== GlcCer 34:2;O2 ==

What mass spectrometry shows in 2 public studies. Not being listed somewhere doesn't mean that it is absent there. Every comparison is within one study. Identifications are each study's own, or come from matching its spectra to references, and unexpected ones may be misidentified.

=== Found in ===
  basal ganglia (Mus musculus); 2 studies
  cerebellum (Mus musculus); 2 studies
  cerebral cortex (Mus musculus); 2 studies
  hippocampus (Mus musculus); 2 studies
  hypothalamus (Mus musculus); 2 studies
  medulla (Mus musculus); 2 studies
  midbrain (Mus musculus); 2 studies
  olfactory bulb (Mus musculus); 2 studies
  pons (Mus musculus); 2 studies
  thalamus (Mus musculus); 2 studies

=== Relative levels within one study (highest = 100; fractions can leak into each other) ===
  Mus musculus: olfactory bulb 100, hypothalamus 84, cerebral cortex 77, basal ganglia 74, down to cerebellum 48

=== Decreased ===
  16 weeks vs 3 weeks old [cerebellum of male and female C57BL/6NCrl mice]: 4.6x (n=16)
  16 weeks vs 3 weeks old [cerebral cortex of male and female C57BL/6NCrl mice]: 5x (n=16)

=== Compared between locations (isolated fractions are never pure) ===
  cerebellum vs cerebral cortex [brain regions of 92-week-old wild-type C57BL/6N mice]: 1.6x lower (n=16)